Macaca mulatta ATP5E ATP synthase F1 subunit epsilon

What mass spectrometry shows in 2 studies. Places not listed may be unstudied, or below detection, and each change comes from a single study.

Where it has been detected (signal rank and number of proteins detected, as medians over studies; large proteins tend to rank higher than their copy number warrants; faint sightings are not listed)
- heart  #150 of 3300 (1 study)
- hippocampus  #200 of 5800 (1 study)
- kidney  #270 of 5900 (1 study)
- skeletal muscle  #170 of 2000 (1 study)
- supramarginal gyrus  #330 of 6200 (1 study)
- frontal pole  #370 of 6000 (1 study)
- hypothalamus  #410 of 6100 (1 study)
- superior temporal gyrus  #440 of 6000 (1 study)
- uterus  #410 of 4800 (1 study)
- ileocecum  #440 of 5300 (1 study)
- cecum  #500 of 6500 (1 study)
- facial skin  #390 of 3400 (1 study)
- duodenum  #540 of 5900 (1 study)
- adrenal gland  #600 of 7100 (1 study)
- liver  #510 of 4900 (1 study)
- pituitary gland  #640 of 7200 (1 study)
- ovary  #510 of 4400 (1 study)
- pancreas  #610 of 5300 (1 study)
- fallopian tube  #730 of 6400 (1 study)
- femoral artery  #550 of 3500 (1 study)
- spleen  #750 of 6400 (1 study)
- thyroid gland  #720 of 5000 (1 study)
- stomach  #840 of 6600 (1 study)
- aortic arch  #730 of 4800 (1 study)
- thymus  #940 of 6800 (1 study)
- lung  #940 of 6200 (1 study)
- carotid artery  #880 of 4500 (1 study)
- entorhinal cortex  #490 of 1300 (1 study)
- femoral vein  #820 of 3300 (1 study)
- primary visual cortex  #540 of 1200 (1 study)